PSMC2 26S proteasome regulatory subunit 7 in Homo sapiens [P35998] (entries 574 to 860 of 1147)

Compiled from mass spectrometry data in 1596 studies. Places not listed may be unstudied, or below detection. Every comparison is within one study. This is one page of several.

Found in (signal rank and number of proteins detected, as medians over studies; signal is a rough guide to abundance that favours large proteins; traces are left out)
lung adenocarcinoma cells  rank 840 of 7100 (2 studies, 810 to 870)
temporal cortex  rank 690 of 4800 (2 studies, 620 to 760)
HGEK-16 gingival keratinocytes (Homo sapiens with Aggregatibacter actinomycetemcomitans)  rank 580 of 3300 (1 study)
VCaP cells  rank 790 of 6300 (2 studies, 500 to 1100)
NUGC cells  rank 480 of 2200 (1 study)
RCC4 cells  rank 800 of 6300 (1 study)
blood  rank 310 of 950 (3 studies, 180 to 320)
iPSC-derived skeletal muscle cells  rank 340 of 1200 (1 study)
bone marrow mesenchymal progenitor cells  rank 590 of 3500 (1 study)
Capan-2 cells  rank 490 of 2400 (3 studies, 360 to 600)
bronchial epithelial cells (Homo sapiens with Severe acute respiratory syndrome coronavirus 2)  rank 740 of 5400 (1 study)
monocytes  rank 540 of 2900 (4 studies, 440 to 680)
HEK293T cells (Homo sapiens with Human immunodeficiency virus 1)  rank 290 of 800 (1 study)
peripheral blood leukemia cells  rank 760 of 5600 (3 studies, 700 to 770)
HCC1937 cells  rank 650 of 4100 (1 study)
LGG275 astrocytoma cells  rank 740 of 5300 (1 study)
astrocytes (Homo sapiens with Human immunodeficiency virus 1 with Severe acute respiratory syndrome coronavirus 2)  rank 760 of 5600 (1 study)
SK-N-BE(2)-C cells  rank 700 of 4700 (1 study)
pancreatic ductal adenocarcinoma cells  rank 390 of 1400 (1 study)
pericytes (Homo sapiens with Severe acute respiratory syndrome coronavirus 2)  rank 820 of 6500 (1 study)
glioma stem cells  rank 860 of 7000 (3 studies, 400 to 1300)
acute myeloid leukemia cells  rank 680 of 4300 (1 study)
thymus  rank 570 of 3100 (1 study)
monocyte-derived mature dendritic cells (Homo sapiens with Human alphaherpesvirus 2)  rank 640 of 3900 (1 study)
perirhinal cortex  rank 730 of 4900 (1 study)
HT-29 cells  rank 880 of 7100 (6 studies, 410 to 2100)
ReN-derived astrocytes  rank 500 of 2300 (1 study)
A549-ACE2 cells (Homo sapiens with Severe acute respiratory syndrome-related coronavirus)  rank 790 of 5700 (1 study)
pancreatic tumor  rank 750 of 5100 (4 studies, 710 to 890)
HEL cells  rank 780 of 5500 (1 study)
HMC3 cells  rank 950 of 8100 (2 studies, 350 to 1500)
hepatocyte-like cells  rank 610 of 3300 (1 study)
pericytes (Homo sapiens with Human immunodeficiency virus 1 with Severe acute respiratory syndrome coronavirus 2)  rank 860 of 6500 (1 study)
CA1 region of hippocampus  rank 780 of 5300 (1 study)
monocyte-derived mature dendritic cells (Homo sapiens with Human alphaherpesvirus 1)  rank 670 of 3900 (1 study)
skin mast cells  rank 580 of 2900 (1 study)
adipose tissue mast cells  rank 590 of 3000 (1 study)
BeWo b30 cells  rank 680 of 4000 (1 study)
stratum corneum  rank 640 of 3500 (1 study)
SK-BR-3 cells  rank 810 of 5600 (3 studies, 380 to 1200)
honeycomb cyst airway  rank 640 of 3500 (1 study)
HSC-6 cells  rank 620 of 3200 (1 study)
cortical plate  rank 550 of 2600 (1 study)
maternal-fetal contact region  rank 380 of 1200 (1 study)
exocrine pancreas  rank 830 of 5800 (2 studies, 770 to 900)
H1944 cells  rank 570 of 2700 (1 study)
OE33 cells  rank 740 of 4600 (2 studies, 380 to 1100)
bone marrow plasma cells  rank 770 of 4900 (2 studies, 330 to 1200)
hTERT-BJ-5ta fibroblasts  rank 530 of 2300 (1 study)
RH36 cells  rank 720 of 4300 (1 study)
breast tumor  rank 630 of 3200 (9 studies, middle half 550 to 810)
PANC-1 and stellate cell co-culture  rank 520 of 2200 (1 study)
entorhinal cortex  rank 760 of 4800 (1 study)
prostate cancer organoids  rank 930 of 7100 (1 study)
testicular peritubular cells  rank 560 of 2600 (2 studies, 430 to 680)
peripheral blood AML blasts  rank 820 of 5500 (1 study)
skin  rank 650 of 3400 (11 studies, middle half 550 to 780)
pelvis  rank 820 of 5400 (1 study)
infected red blood cells (Plasmodium falciparum with Homo sapiens)  rank 490 of 1900 (1 study)
skeletal muscle myotubes  rank 650 of 3400 (2 studies, 280 to 1000)
epidermis  rank 480 of 1900 (5 studies, 320 to 760)
HBLAK cells  rank 550 of 2400 (1 study)
gingival crevicular fluid (Homo sapiens with microbial community)  rank 560 of 2500 (1 study)
MOLM-13 cells  rank 780 of 4800 (4 studies, 630 to 870)
esophagus  rank 660 of 3400 (5 studies, 620 to 920)
intestinal organoid monolayers (Homo sapiens with microbial community)  rank 900 of 6300 (1 study)
oral squamous cell carcinoma  rank 760 of 4600 (1 study)
OCI-AML3 cells  rank 740 of 4300 (3 studies, 360 to 750)
skin tumor  rank 910 of 6500 (1 study)
colon organoids  rank 660 of 3300 (3 studies, 630 to 770)
liver spheroids  rank 690 of 3700 (2 studies, 670 to 710)
chronic lymphocytic leukemia cells  rank 700 of 3800 (3 studies, 550 to 810)
HCT-15 cells  rank 870 of 5900 (2 studies, 390 to 1400)
SCC-25 cells  rank 650 of 3300 (1 study)
ventricular zone  rank 580 of 2600 (1 study)
prefrontal cortex  rank 810 of 5000 (2 studies, 610 to 1000)
CD8+ CAR-T cells  rank 920 of 6400 (1 study)
monocyte-derived macrophages  rank 720 of 3900 (10 studies, middle half 590 to 860)
BT40 cells  rank 790 of 4600 (1 study)
skull  rank 750 of 4200 (2 studies, 620 to 880)
mature monocyte-derived dendritic cells  rank 710 of 3800 (1 study)
NCI-H23 cells  rank 850 of 5400 (2 studies, 690 to 1000)
liver  rank 790 of 4700 (21 studies, middle half 680 to 980)
umbilical cord blood  rank 540 of 2200 (1 study)
C1R cells  rank 550 of 2200 (1 study)
BJ fibroblasts  rank 580 of 2500 (1 study)
adrenal gland  rank 930 of 6300 (3 studies, 590 to 1600)
H460 cells  rank 810 of 4800 (2 studies, 660 to 950)
teratoma  rank 680 of 3400 (1 study)
HD-MB03 cells  rank 770 of 4300 (2 studies, 630 to 920)
metastatic pancreatic ductal adenocarcinoma tumor  rank 980 of 7000 (1 study)
neutrophils  rank 640 of 2900 (5 studies, 280 to 890)
monocyte-derived dendritic cells  rank 550 of 2100 (1 study)
T-ALL cells  rank 830 of 4800 (2 studies, 680 to 980)
placental villi (Homo sapiens with Zika virus)  rank 680 of 3200 (1 study)
differentiated SH-SY5Y cells  rank 440 of 1300 (1 study)
HaCaT cells  rank 600 of 2500 (9 studies, middle half 520 to 670)
monocyte-derived mature dendritic cells  rank 760 of 3900 (1 study)
tumor-associated macrophages  rank 830 of 4700 (2 studies, 570 to 1100)
primary hepatocytes  rank 860 of 4900 (3 studies, 850 to 1100)
3D bone model  rank 710 of 3300 (1 study)
CD8+ T cells  rank 600 of 2400 (4 studies, 340 to 640)
blood neutrophils  rank 760 of 3800 (9 studies, middle half 620 to 780)
left ventricle  rank 870 of 5000 (5 studies, 650 to 1400)
colorectal adenoma  rank 890 of 5200 (2 studies, 700 to 1100)
cardiac microtissue  rank 710 of 3300 (1 study)
right atrial appendage  rank 780 of 3900 (1 study)
jejunal enteroids  rank 1000 of 6700 (1 study)
CD34+ bone marrow cells  rank 800 of 4100 (1 study)
proximal tubular epithelial cells  rank 1000 of 6400 (1 study)
glioblastoma stem cells  rank 740 of 3400 (1 study)
sonicate fluid  rank 660 of 2700 (1 study)
ileum  rank 750 of 3500 (1 study)
liver microtissues  rank 460 of 1300 (1 study)
neuroblastoma cells  rank 500 of 1600 (3 studies, 360 to 530)
pelvis bone marrow  rank 940 of 5500 (1 study)
iPSC-derived neural stem cells (Homo sapiens with Zika virus)  rank 490 of 1500 (1 study)
monocytes (Homo sapiens with Zika virus)  rank 680 of 2800 (1 study)
bone marrow  rank 790 of 3800 (2 studies, 680 to 900)
epidermal keratinocytes  rank 690 of 2900 (3 studies, 460 to 820)
Hs68 cells  rank 430 of 1200 (1 study)
iPSC-derived neural stem cells (Homo sapiens with Dengue virus)  rank 500 of 1500 (1 study)
placental villi  rank 730 of 3200 (1 study)
colon goblet cells  rank 1100 of 6800 (1 study)
gingival epithelial cells  rank 430 of 1100 (1 study)
EBC-1 cells  rank 910 of 5000 (2 studies, 900 to 910)
transplanted colon organoids  rank 880 of 4700 (1 study)
iPSC-derived neural stem cells  rank 500 of 1500 (1 study)
MDA-MB-436 cells  rank 520 of 1600 (1 study)
pancreatic tumor epithelium  rank 730 of 3200 (1 study)
lung  rank 760 of 3400 (9 studies, middle half 610 to 1000)
epithelium overlying fibroblastic foci  rank 660 of 2500 (1 study)
type 2 skeletal muscle fibers  rank 570 of 1900 (1 study)
naive B cells  rank 760 of 3300 (2 studies, 740 to 780)
subcutaneous adipose tissue  rank 730 of 3100 (4 studies, 560 to 880)
hippocampus  rank 850 of 4100 (4 studies, 500 to 1200)
myotubes  rank 660 of 2500 (3 studies, 360 to 720)
Huh-7 Lunet cells  rank 690 of 2700 (1 study)
pancreas  rank 790 of 3600 (6 studies, 620 to 1100)
AML cells  rank 1000 of 6000 (3 studies, 370 to 1200)
ME-1 cells  rank 1000 of 5800 (1 study)
mitral valve  rank 730 of 3000 (1 study)
thyroid gland  rank 840 of 4000 (3 studies, 760 to 1100)
retina  rank 860 of 4100 (2 studies, 600 to 1100)
CD8+ T cell clones  rank 710 of 2800 (1 study)
colorectal tumor  rank 850 of 4000 (5 studies, 680 to 940)
endometrial stromal cells  rank 480 of 1300 (1 study)
HFF-1 cells (Homo sapiens with Monkeypox virus)  rank 740 of 3000 (1 study)
Huh7 cells (Homo sapiens with Zika virus)  rank 580 of 1800 (1 study)
epithelial cells  rank 720 of 2900 (1 study)
prostate  rank 930 of 4700 (2 studies, 900 to 960)
KGN cells  rank 870 of 4100 (3 studies, 530 to 920)
pancreatic cancer cell lines  rank 810 of 3500 (1 study)
cytotrophoblast progenitor cells  rank 740 of 2900 (1 study)
ascending colon  rank 650 of 2300 (1 study)
alveolar type 2 epithelial cells  rank 700 of 2600 (1 study)
endometrial organoids  rank 450 of 1100 (1 study)
SEM cells  rank 1300 of 8100 (1 study)
colon mucosa  rank 860 of 3700 (4 studies, 790 to 1000)
type 1 skeletal muscle fibers  rank 610 of 1900 (1 study)
air-liquid interface bronchial epithelial cultures (Homo sapiens with Rhinovirus C)  rank 620 of 1900 (1 study)
macrophages  rank 850 of 3600 (2 studies, 800 to 890)
HEK293T cells (Homo sapiens with Human immunodeficiency virus 2)  rank 400 of 820 (1 study)
Huh7 cells (Homo sapiens with Poliovirus)  rank 600 of 1800 (1 study)
LS1034 cells  rank 1300 of 7900 (1 study)
middle temporal gyrus  rank 810 of 3200 (1 study)
tumor interstitial fluid  rank 680 of 2200 (1 study)
thoracic aorta  rank 1200 of 6800 (1 study)
brown adipocytes  rank 800 of 3100 (1 study)
premotor cortex  rank 880 of 3700 (1 study)
kidney organoids  rank 920 of 3800 (2 studies, 910 to 920)
heart left ventricle  rank 820 of 3100 (5 studies, 490 to 1500)
Huh7 xenograft tumor (Homo sapiens with Mus musculus)  rank 1000 of 4400 (1 study)
adipose-derived stem cells  rank 830 of 3100 (1 study)
HepaRG cells  rank 720 of 2200 (3 studies, 550 to 830)
tonsil  rank 910 of 3600 (2 studies, 600 to 1200)
cerebral cortex  rank 1000 of 4600 (6 studies, 560 to 1300)
dermis  rank 770 of 2500 (2 studies, 750 to 780)
high-grade glioma  rank 900 of 3500 (2 studies, 880 to 920)
hepatocytes  rank 920 of 3500 (7 studies, 760 to 1500)
colon  rank 1000 of 4300 (9 studies, middle half 650 to 1200)
platelets  rank 890 of 3300 (6 studies, 590 to 1200)
sensorimotor cortex  rank 880 of 3200 (1 study)
intermediate monocytes  rank 990 of 4100 (1 study)
skeletal muscle fibers  rank 720 of 2200 (7 studies, 520 to 1500)
carotid atherosclerotic plaque  rank 860 of 3000 (2 studies, 530 to 1200)
H292 cells  rank 640 of 1700 (1 study)
craniopharyngioma  rank 940 of 3600 (1 study)
thrombus  rank 660 of 1800 (2 studies, 620 to 700)
colon submucosa/wall  rank 860 of 3000 (1 study)
frontal lobe  rank 860 of 3000 (1 study)
IMR-32 cells  rank 890 of 3200 (1 study)
nasal secretions  rank 590 of 1400 (1 study)
jejunal enterocytes  rank 1200 of 6200 (1 study)
C-33 A cells  rank 590 of 1400 (1 study)
brain  rank 1100 of 4500 (4 studies, 920 to 1400)
exocrine pancreas parenchyma  rank 790 of 2500 (1 study)
soleus muscle  rank 1100 of 4700 (2 studies, 540 to 1700)
pancreatic tumor stroma  rank 700 of 1900 (1 study)
dorsolateral prefrontal cortex  rank 860 of 2800 (1 study)
tear fluid  rank 830 of 2700 (6 studies, 570 to 1200)
peripheral blood leukocytes  rank 1000 of 4100 (1 study)
mural thrombus  rank 680 of 1700 (1 study)
skeletal muscle  rank 760 of 2200 (15 studies, middle half 600 to 960)
HFF cells infected with parasites (Toxoplasma gondii with Homo sapiens)  rank 1000 of 4000 (1 study)
jejunal mucosa  rank 1300 of 6400 (1 study)
meninges  rank 920 of 3100 (1 study)
bronchoalveolar lavage fluid  rank 500 of 910 (3 studies, 250 to 870)
MDA-MB-415 cells  rank 1100 of 4000 (1 study)
duodenum  rank 570 of 1200 (1 study)
OV231 cells  rank 1400 of 7200 (1 study)
glomeruli  rank 1100 of 3800 (2 studies, 1000 to 1100)
fibroblastic foci  rank 760 of 2000 (2 studies, 710 to 810)
vertebra bone marrow  rank 1300 of 5400 (1 study)
endometrium  rank 1100 of 4000 (1 study)
small airway  rank 880 of 2600 (1 study)
left ventricle myocardium  rank 900 of 2700 (2 studies, 780 to 1000)
melanoma tumor  rank 900 of 2700 (1 study)
CuFi-5 cells  rank 1000 of 3700 (1 study)
upper respiratory tract swabs (Homo sapiens with Severe acute respiratory syndrome coronavirus 2)  rank 600 of 1200 (1 study)
decidua  rank 760 of 1900 (1 study)
paraganglioma  rank 1000 of 3500 (1 study)
C3A cells  rank 1000 of 3400 (1 study)
interventricular septum  rank 1300 of 5400 (1 study)
lymph node perfusate  rank 680 of 1500 (1 study)
ovary  rank 1100 of 3600 (2 studies, 1000 to 1100)
patient-derived glioblastoma cells  rank 1100 of 4100 (1 study)
drain fluid  rank 700 of 1500 (1 study)
PEO1 cells  rank 1500 of 6300 (1 study)
kidney cortex  rank 1000 of 3100 (3 studies, 220 to 1100)
heart  rank 970 of 2800 (5 studies, 560 to 1100)
dorsal subventricular zone  rank 510 of 770 (1 study)
right ventricle myocardium  rank 950 of 2600 (1 study)
substantia nigra  rank 1300 of 5000 (2 studies)
diffuse intrinsic pontine glioma cells  rank 950 of 2600 (1 study)
brainstem  rank 1200 of 4000 (1 study)
white matter  rank 1000 of 3100 (4 studies, 770 to 1700)
gingiva  rank 710 of 1400 (1 study)
kidney  rank 1000 of 3100 (8 studies, middle half 810 to 1100)
Huh7 cells (Homo sapiens with Dengue virus)  rank 800 of 1800 (1 study)
cerebellar white matter  rank 560 of 890 (1 study)
SiHa cells  rank 710 of 1400 (1 study)
uterine fluid  rank 930 of 2400 (1 study)
striatum  rank 550 of 840 (1 study)
skull bone marrow  rank 1300 of 4300 (1 study)
glomerulus  rank 820 of 1800 (4 studies, 530 to 940)
olfactory mucosa  rank 1100 of 3300 (1 study)
meningioma  rank 630 of 1100 (3 studies, 260 to 1200)
hepatocyte spheroids  rank 1100 of 3200 (3 studies, 630 to 1300)
seminal plasma  rank 540 of 780 (1 study)
olfactory bulb  rank 1100 of 3000 (2 studies, 840 to 1300)
visceral adipose tissue  rank 920 of 2300 (3 studies, 700 to 1100)
amnion  rank 890 of 2100 (1 study)
esophageal epithelium  rank 980 of 2500 (1 study)
left atrial appendage  rank 920 of 2200 (1 study)
blood platelets  rank 870 of 1900 (3 studies, 860 to 930)
circulating osteoprogenitor cells  rank 1100 of 2900 (1 study)
muscle-tendon tissue  rank 1100 of 3000 (1 study)
infrarenal aorta  rank 970 of 2300 (1 study)
surgical drain fluid  rank 820 of 1700 (1 study)
aortic valve  rank 1200 of 3800 (1 study)
amniotic fluid cells  rank 1000 of 2700 (1 study)
rectal cancer  rank 1300 of 4000 (1 study)
lens  rank 640 of 980 (1 study)
pancreatic stroma  rank 920 of 2000 (1 study)
distal colon  rank 820 of 1600 (1 study)
HFE145 cells  rank 1000 of 2400 (1 study)
urinary bladder  rank 1200 of 3100 (2 studies, 1100 to 1200)
femoral artery  rank 1300 of 3600 (1 study)
proximal colon  rank 830 of 1600 (1 study)
placenta  rank 840 of 1600 (3 studies, 570 to 1600)
gastric tumor tissue  rank 810 of 1500 (1 study)
stem cell-derived islets  rank 1400 of 4700 (1 study)
amygdala  rank 880 of 1700 (1 study)
mature scar  rank 800 of 1400 (1 study)
bile  rank 970 of 2000 (2 studies, 960 to 980)
inner annulus fibrosus  rank 670 of 970 (1 study)
frontal cortex  rank 1400 of 3900 (4 studies, 1200 to 1700)
cerebellar cortex  rank 730 of 1100 (2 studies, 480 to 980)
QH cells  rank 1300 of 3500 (1 study)
lung alveoli  rank 900 of 1700 (1 study)
1411H cells  rank 1000 of 2100 (1 study)
lymph node  rank 1000 of 2000 (1 study)
menstrual blood-derived mesenchymal stem cells  rank 810 of 1300 (1 study)
temporal lobe  rank 1400 of 3800 (1 study)
3D intestinal model  rank 750 of 1100 (1 study)
MKN45 cells  rank 1100 of 2400 (1 study)